## Gallus gallus ACOT8, Uncharacterized protein

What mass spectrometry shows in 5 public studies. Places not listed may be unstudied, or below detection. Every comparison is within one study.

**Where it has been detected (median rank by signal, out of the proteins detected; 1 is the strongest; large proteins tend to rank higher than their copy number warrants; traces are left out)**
• liver  rank 1300 of 5300 (1 study)
• DT40 cells  rank 1300 of 4100 (1 study)
• bursa of Fabricius (Gallus gallus with Reticuloendotheliosis virus)  rank 2900 of 5600 (1 study)
• chondrogenic micromass culture  rank 3700 of 5900 (1 study)

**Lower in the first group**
• chondrogenic micromass cultures from chicken embryonic limb bud chondroprogenitor cells | day 6 vs day 1 of chondrogenic culture | 1.7-fold (n=3)

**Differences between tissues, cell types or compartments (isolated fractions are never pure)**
• Gallus gallus embryo cells | migrasomes (collagen) vs cell body | 2.2-fold higher (n=3)
• Gallus gallus embryo cells | migrasomes (trypsin) vs cell body | 2.4-fold higher (n=2)